# Glucosinolate hydrolysis products in the peel versus the core of the kohlrabi (Brassica oleracea var. gongylodes) bulb

Mature kohlrabi bulbs from chamber-grown plants were split into peel and inner core, freeze-dried, and allowed to autolyse briefly in water so that endogenous myrosinase hydrolysed their glucosinolates. The volatile breakdown products were extracted into methylene chloride and quantified by GC-MS. Whether a glucosinolate yields a bioactive isothiocyanate or a nitrile depends on specifier proteins such as the epithiospecifier protein and modifiers such as ESM1, which differ between tissues.

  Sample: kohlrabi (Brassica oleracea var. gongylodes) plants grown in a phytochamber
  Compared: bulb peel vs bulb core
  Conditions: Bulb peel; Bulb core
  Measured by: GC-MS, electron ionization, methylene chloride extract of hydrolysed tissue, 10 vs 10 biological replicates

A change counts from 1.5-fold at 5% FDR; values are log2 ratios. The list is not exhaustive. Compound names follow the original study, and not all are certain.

Of 11 compounds tested, 7 were higher and 3 lower in “Bulb peel” than in “Bulb core”.

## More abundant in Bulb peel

| metabolite | log2 fold change | replicates agreeing | q |
| --- | --- | --- | --- |
| Iberin | +9.5 | 10/10 | 7e-12 |
| Sulforaphane | +8.9 | 10/10 | 2e-13 |
| 4-(Methylsulfinyl)butanenitrile | +5.2 | 9/9 | 3e-10 |
| 5-(Methylsulfinyl)pentanenitrile | +4.4 | 10/10 | 9e-14 |
| Iberverin | +3.5 | 10/10 | 2e-10 |
| Erucin | +1.5 | 10/10 | 6e-05 |
| Phenethyl isothiocyanate | +1.1 | 7/10 | 0.01 |

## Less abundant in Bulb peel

| metabolite | log2 fold change | replicates agreeing | q |
| --- | --- | --- | --- |
| 5-(Methylthio)pentanenitrile | -4.5 | 10/10 | 1e-08 |
| 4-(Methylthio)butanenitrile | -3.4 | 10/10 | 6e-08 |
| 3-Phenylpropionitrile | -1.2 | 2/2 | 0.003 |

The peel yields far more iberin and sulforaphane, the isothiocyanates of glucoiberin and glucoraphanin, while the methylthioalkyl nitriles are lower. For glucoerucin the balance shifts within a single precursor: its isothiocyanate erucin is higher in the peel while its nitrile 4-(methylthio)butanenitrile is much lower.